TRAES_3BF155200010CFD_c1 Obg-like ATPase 1, Triticum aestivum

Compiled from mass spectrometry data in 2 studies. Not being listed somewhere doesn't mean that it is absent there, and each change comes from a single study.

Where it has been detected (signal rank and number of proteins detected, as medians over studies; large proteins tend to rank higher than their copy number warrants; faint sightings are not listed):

• root [rank 340 of 6100 (1 study)]
• starchy endosperm [rank 200 of 830 (1 study)]
• sub-aleurone [rank 190 of 710 (1 study)]
• aleurone [rank 240 of 810 (1 study)]
• endosperm transfer cells [rank 260 of 900 (1 study)]